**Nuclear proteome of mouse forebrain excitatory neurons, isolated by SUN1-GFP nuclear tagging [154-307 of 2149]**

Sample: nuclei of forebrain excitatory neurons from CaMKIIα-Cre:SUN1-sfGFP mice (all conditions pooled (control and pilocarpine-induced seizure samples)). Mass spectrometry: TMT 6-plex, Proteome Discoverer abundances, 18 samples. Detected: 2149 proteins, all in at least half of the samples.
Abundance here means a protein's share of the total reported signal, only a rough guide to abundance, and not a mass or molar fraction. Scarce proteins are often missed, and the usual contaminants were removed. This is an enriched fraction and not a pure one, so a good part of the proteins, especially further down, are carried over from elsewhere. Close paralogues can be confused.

- Ncoa5, Nuclear receptor coactivator 5 [Q91W39]  0.16%, known location: nucleus
- Ahctf1, Protein ELYS [Q8CJF7]  0.16%, known location: chromosome and centromere
- Actl6b, Actin-like protein 6B [Q99MR0]  0.16%, known location: nucleus
- Arid1b, AT-rich interactive domain-containing protein 1B [E9Q4N7]  0.16%, known location: nucleus
- U2surp, U2 snRNP-associated SURP motif-containing protein [Q6NV83]  0.16%, known location: nucleus
- Ruvbl2, RuvB-like 2 [Q9WTM5]  0.16%, known location: nucleus and nucleoplasm
- Arglu1, Arginine and glutamate-rich protein 1 [Q3UL36]  0.16%, known location: nucleus and chromosome
- Prpf19, Pre-mRNA-processing factor 19 [Q99KP6]  0.16%, known location: nucleus and nucleoplasm
- Celf2, CUGBP Elav-like family member 2 [Q9Z0H4]  0.16%, known location: nucleus and cytoplasm
- Cenpv, Centromere protein V [Q9CXS4]  0.16%, known location: chromosome and centromere
- Ap2a1, AP-2 complex subunit alpha-1 [P17426]  0.16%, known location: cell membrane and membrane
- Khdrbs1, KH domain-containing, RNA-binding, signal transduction-associated protein 1 [Q60749]  0.16%, known location: nucleus and cytoplasm
- Ik, Putative uncharacterized protein [Q8C2T9]  0.16%
- Nipbl, Nipped-B-like protein [Q6KCD5]  0.15%, known location: nucleus and chromosome
- Srsf7, Serine/arginine-rich splicing factor 7 [Q8BL97]  0.15%, known location: nucleus and cytoplasm
- Elavl4, ELAV-like protein 4 [Q61701]  0.15%, known location: cytoplasm and perikaryon
- Sap18b, Histone deacetylase complex subunit SAP18 [E9Q317]  0.15%
- Sptbn1, Spectrin beta chain, non-erythrocytic 1 [Q62261]  0.15%, known location: cytoplasm and cytoskeleton
- Ddx21, Nucleolar RNA helicase 2 [Q9JIK5]  0.15%, known location: nucleus and nucleolus
- Tra2b, Transformer-2 protein homolog beta [P62996]  0.15%, known location: nucleus
- Ppig, Peptidyl-prolyl cis-trans isomerase G [A2AR02]  0.15%, known location: nucleus
- Polr2b, DNA-directed RNA polymerase II subunit RPB2 [Q8CFI7]  0.15%, known location: nucleus
- Ruvbl1, RuvB-like 1 [P60122]  0.14%, known location: nucleus and nucleoplasm
- Actg1, Gamma actin-like protein [Q9QZ83]  0.14%
- Supt6h, Transcription elongation factor SPT6 [Q62383]  0.14%, known location: nucleus
- Ap2a2, MKIAA0899 protein [Q69ZW4]  0.14%
- Snrpn, Small nuclear ribonucleoprotein-associated protein N [P63163]  0.14%, known location: nucleus
- Hnrnpul1, Heterogeneous nuclear ribonucleoprotein U-like protein 1 [Q8VDM6]  0.14%, known location: nucleus
- Chtop, Chromatin target of PRMT1 protein [Q9CY57]  0.14%, known location: nucleus and nucleolus
- Elavl2, ELAV-like protein [B1AXZ5]  0.14%
- Tmpo, Lamina-associated polypeptide 2, isoforms beta/delta/epsilon/gamma [Q61029]  0.14%, known location: nucleus and chromosome
- Lemd3, Inner nuclear membrane protein Man1 [Q9WU40]  0.14%, known location: nucleus
- Brd4, Bromodomain-containing protein 4 [Q3UH70]  0.14%
- Puf60, Poly(U)-binding-splicing factor PUF60 [Q3UEB3]  0.14%, known location: nucleus
- Supt16, Suppressor of Ty 16 [G3X956]  0.14%
- Hdac1, Histone deacetylase 1 [O09106]  0.14%, known location: nucleus
- Rangap1, Ran GTPase-activating protein 1 [P46061]  0.14%, known location: cytoplasm and nucleus
- Srrt, Serrate RNA effector molecule homolog [Q99MR6]  0.14%, known location: nucleus and nucleoplasm
- Znf512, Zinc finger protein 512 [Q69Z99]  0.14%, known location: nucleus
- Actc1, Actin, alpha cardiac muscle 1 [P68033]  0.14%, known location: cytoplasm and cytoskeleton
- Safb, Scaffold attachment factor B1 [D3YXK2]  0.13%, known location: nucleus
- Nup153, Nuclear pore complex protein Nup153 [E9Q3G8]  0.13%, known location: nucleus and nuclear pore complex
- Ddx3x, ATP-dependent RNA helicase DDX3X [Q62167]  0.13%, known location: cell membrane and nucleus
- Rbm22, Pre-mRNA-splicing factor RBM22 [Q8BHS3]  0.13%, known location: nucleus and cytoplasm
- Champ1, Chromosome alignment-maintaining phosphoprotein 1 [Q8K327]  0.13%, known location: nucleus and chromosome
- Snrnp70, U1 small nuclear ribonucleoprotein 70 kDa [Q62376]  0.13%, known location: nucleus and nucleoplasm
- Snrpa, U1 small nuclear ribonucleoprotein A [Q62189]  0.13%, known location: nucleus
- Fbll1, RNA 2'-O-methyltransferase FBLL1 [Q80WS3]  0.13%, known location: nucleus and nucleolus
- H2afy, Histone H2A [Q8CA90]  0.13%
- Ddx39b, Spliceosome RNA helicase Ddx39b [Q9Z1N5]  0.13%, known location: nucleus and cytoplasm
- Bptf, Bromodomain PHD finger transcription factor [E9Q6A7]  0.13%
- Hspa2, Heat shock-related 70 kDa protein 2 [P17156]  0.13%, known location: cytoplasm and cytoskeleton
- Dido1, Death-inducer obliterator 1 [Q8C9B9]  0.13%, known location: cytoplasm and nucleus
- Sin3a, Paired amphipathic helix protein Sin3a [Q60520]  0.13%, known location: nucleus and nucleolus
- Mta3, Metastasis-associated protein MTA3 [Q924K8]  0.12%, known location: nucleus and cytoplasm
- Glyr1, Putative oxidoreductase GLYR1 [D3YYT1]  0.12%
- Nsd1, Histone-lysine N-methyltransferase [E9QAE4]  0.12%
- Phf14, PHD finger protein 14 [Q9D4H9]  0.12%, known location: nucleus and chromosome
- Snrpb, Small nuclear ribonucleoprotein-associated protein B [P27048]  0.12%, known location: cytoplasm and cytosol
- Cherp, Calcium homeostasis endoplasmic reticulum protein [A0A1D5RL92]  0.12%
- Zc3h14, Zinc finger CCCH domain-containing protein 14 [Q8BJ05]  0.12%, known location: nucleus
- Srsf2, Putative uncharacterized protein [Q8C671]  0.12%
- Phip, PH-interacting protein [F8VQ93]  0.12%
- Zc3h11a, Zinc finger CCCH domain-containing protein 11A [Q6NZF1]  0.12%, known location: nucleus
- Ap1b1, AP-1 complex subunit beta-1 [O35643]  0.12%, known location: cytoplasmic vesicle and clathrin-coated vesicle membrane
- Bcl11a, BCL11 transcription factor A [Q9QYE3]  0.12%, known location: cytoplasm and nucleus
- Dek, Protein DEK [Q7TNV0]  0.12%, known location: nucleus
- Rbm17, Splicing factor 45 [Q8JZX4]  0.12%, known location: nucleus
- Pogz, Pogo transposable element with ZNF domain [Q8BZH4]  0.12%, known location: nucleus and chromosome
- Prpf3, U4/U6 small nuclear ribonucleoprotein Prp3 [Q922U1]  0.12%, known location: nucleus
- Fbl, rRNA 2'-O-methyltransferase fibrillarin [P35550]  0.12%, known location: nucleus and nucleolus
- Tra2a, Transformer-2 protein homolog alpha [E9QP00]  0.12%
- Ddx3y, Putative uncharacterized protein [Q3U484]  0.12%
- Nup98, Nuclear pore complex protein Nup98-Nup96 [A0A1B0GSX7]  0.12%
- Nefm, Neurofilament 3, medium [A0A0R4J036]  0.12%
- Tcerg1, Transcription elongation regulator 1 [Q8CGF7]  0.12%, known location: nucleus
- Erlin2, Erlin-2 [Q8BFZ9]  0.12%, known location: endoplasmic reticulum
- Prpf31, U4/U6 small nuclear ribonucleoprotein Prp31 [Q8CCF0]  0.12%, known location: nucleus and cajal body
- Nup133, Nuclear pore complex protein Nup133 [Q8R0G9]  0.11%, known location: nucleus and nuclear pore complex
- Ddb1, DNA damage-binding protein 1 [Q3U1J4]  0.11%, known location: cytoplasm and nucleus
- Thoc1, THO complex subunit 1 [Q8R3N6]  0.11%, known location: nucleus and nucleoplasm
- Rai1, Retinoic acid-induced protein 1 [Q61818]  0.11%, known location: cytoplasm and nucleus
- Myt1l, Myelin transcription factor 1-like protein [P97500]  0.11%, known location: nucleus and chromosome
- Rsf1, Remodeling and spacing factor 1 [E9PWW9]  0.11%
- Cbx3, Cbx3 protein [Q9DCC5]  0.11%
- Nup107, Nuclear pore complex protein Nup107 [Q8BH74]  0.11%, known location: nucleus and nuclear pore complex
- Rbm39, RNA-binding protein 39 [Q8VH51]  0.11%, known location: nucleus
- Ep400, E1A-binding protein p400 [Q8CHI8]  0.11%, known location: nucleus
- Slc25a4, ADP/ATP translocase 1 [P48962]  0.11%, known location: mitochondrion and membrane
- Cbx5, Chromobox protein homolog 5 [Q61686]  0.11%, known location: nucleus and chromosome
- Ptbp2, Polypyrimidine tract-binding protein 2 [Q91Z31]  0.11%, known location: nucleus
- Nxf1, Nuclear RNA export factor 1 [Q99JX7]  0.11%, known location: nucleus and nucleoplasm
- Usp39, Ubiquitin carboxyl-terminal hydrolase 39 [Q3TIX9]  0.11%, known location: nucleus
- Trim28, Transcription intermediary factor 1-beta [Q62318]  0.11%, known location: nucleus
- Snrpa1, U2 small nuclear ribonucleoprotein A' [P57784]  0.11%, known location: nucleus
- Smarcc1, SWI/SNF complex subunit SMARCC1 [P97496]  0.11%, known location: nucleus and cytoplasm
- Tardbp, TAR DNA-binding protein 43 [Q921F2]  0.11%, known location: nucleus and cytoplasm
- Snrpb2, U2 small nuclear ribonucleoprotein B'' [Q9CQI7]  0.11%, known location: nucleus
- Snrnp40, U5 small nuclear ribonucleoprotein 40 kDa protein [Q6PE01]  0.11%, known location: nucleus
- Khdrbs2, KH domain-containing, RNA-binding, signal transduction-associated protein 2 [Q9WU01]  0.11%, known location: nucleus
- Smarcd1, SWI/SNF-related matrix-associated actin-dependent regulator of chromatin subfamily D member 1 [Q61466]  0.11%, known location: nucleus
- Zc3h18, RIKEN cDNA 5830416A07, isoform CRA_c [G3X8T2]  0.11%
- Prpf4, U4/U6 small nuclear ribonucleoprotein Prp4 [Q9DAW6]  0.11%, known location: nucleus
- Ddx50, DEAD (Asp-Glu-Ala-Asp) box polypeptide 50 [Q5BKP5]  0.1%
- Hdgfl3, Hepatoma-derived growth factor-related protein 3 [Q9JMG7]  0.1%, known location: nucleus
- Nat10, RNA cytidine acetyltransferase [Q8K224]  0.1%, known location: nucleus and nucleolus
- Gm5124, EG331392 protein [B2RQA0]  0.1%
- Pura, Putative uncharacterized protein [Q8C6E9]  0.1%
- Senp7, Sentrin-specific protease 7 [Q8BUH8]  0.1%, known location: cytoplasm
- Hcfc1, Host cell factor 1 [Q61191]  0.1%, known location: nucleus and cytoplasm
- Ap2m1, AP-2 complex subunit mu [P84091]  0.1%, known location: cell membrane and membrane
- Mfap1, Microfibrillar-associated protein 1 [Q9CQU1]  0.1%
- Hdgfl2, Hepatoma-derived growth factor-related protein 2 [Q3UMU9]  0.1%, known location: cytoplasm and nucleus
- Hnrnph2, Heterogeneous nuclear ribonucleoprotein H2 [P70333]  0.1%, known location: nucleus and nucleoplasm
- Rbm15, RNA-binding protein 15 [Q0VBL3]  0.1%, known location: nucleus and nucleoplasm
- Dkc1, Putative uncharacterized protein [Q3TM67]  0.1%
- Bcas2, Pre-mRNA-splicing factor SPF27 [Q9D287]  0.1%, known location: nucleus and nucleolus
- Gpatch8, G patch domain-containing protein 8 [A2A6A1]  0.099%
- Hmgn3, High mobility group nucleosome-binding domain-containing protein 3 [A0A087WSB8]  0.098%
- Purb, Transcriptional regulator protein Pur-beta [O35295]  0.096%, known location: nucleus
- Ints1, Integrator complex subunit 1 [A0A0G2JH17]  0.094%
- Srsf5, MCG7614, isoform CRA_c [Q9D8S5]  0.094%
- Ahdc1, Transcription factor Gibbin [Q6PAL7]  0.094%, known location: nucleus and chromosome
- Rbbp7, Histone-binding protein RBBP7 [Q60973]  0.094%, known location: nucleus
- Smarca1, SWI/SNF-related matrix-associated actin-dependent regulator of chromatin subfamily A member 1 [Q6PGB8]  0.094%, known location: nucleus
- Rbbp4, Histone-binding protein RBBP4 [Q60972]  0.094%, known location: nucleus and chromosome
- Kpnb1, Importin subunit beta-1 [P70168]  0.093%, known location: cytoplasm and nucleus
- Supt5h, Transcription elongation factor SPT5 [O55201]  0.092%, known location: nucleus
- Luc7l3, Luc7-like protein 3 [Q5SUF2]  0.092%, known location: nucleus
- Slc25a5, ADP/ATP translocase 2 [P51881]  0.092%, known location: mitochondrion and membrane
- Tfip11, Tuftelin-interacting protein 11 [Q9ERA6]  0.092%, known location: cytoplasm and nucleus
- Map6, Microtubule-associated protein 6 [Q7TSJ2]  0.092%, known location: cytoplasm and cytoskeleton
- Wbp11, Putative uncharacterized protein [Q3U6Q1]  0.091%
- Smarce1, SWI/SNF-related matrix-associated actin-dependent regulator of chromatin subfamily E member 1 [O54941]  0.091%, known location: nucleus
- Cux1, Homeobox protein cut-like [H3BJQ9]  0.09%
- H1fx, H1 histone family, member X [Q80ZM5]  0.09%
- Ctnnbl1, Beta-catenin-like protein 1 [Q9CWL8]  0.09%, known location: nucleus
- Cmas, Cytidine monophospho-N-acetylneuraminic acid synthetase [A0A0R4J0B4]  0.09%
- Zfp532, Zinc finger protein 532 [S4R2I9]  0.089%
- Ddx1, ATP-dependent RNA helicase DDX1 [Q91VR5]  0.089%, known location: nucleus and cytoplasm
- Tubb2a, Tubulin beta-2A chain [Q7TMM9]  0.089%, known location: cytoplasm and cytoskeleton
- Psd3, PH and SEC7 domain-containing protein 3 [E9PUC5]  0.089%
- Snu13, NHP2-like protein 1 [Q9D0T1]  0.088%, known location: nucleus and nucleolus
- Bcl11b, B-cell lymphoma/leukemia 11B [Q99PV8]  0.087%, known location: nucleus
- Heatr1, HEAT repeat containing 1 [G3X9B1]  0.087%
- Sf3a2, Splicing factor 3A subunit 2 [G3UVU2]  0.087%
- Hnrnph1, Heterogeneous nuclear ribonucleoprotein H [Q8C2Q7]  0.087%
- Brd3, Bromodomain-containing protein 3 [Q8K2F0]  0.084%, known location: nucleus and chromosome
- Actl6a, Actin-like protein 6A [Q9Z2N8]  0.083%, known location: nucleus
- Paxbp1, PAX3- and PAX7-binding protein 1 [P58501]  0.083%, known location: nucleus
- Htatsf1, 17S U2 SnRNP complex component HTATSF1 [Q8BGC0]  0.083%, known location: nucleus and chromosome
- Ncbp1, Nuclear cap-binding protein subunit 1 [Q3UYV9]  0.083%, known location: nucleus and cytoplasm
- Celf1, CUGBP Elav-like family member 1 [P28659]  0.083%, known location: nucleus and cytoplasm
- H2afy3, Core histone macro-H2A [Q9D3V6]  0.082%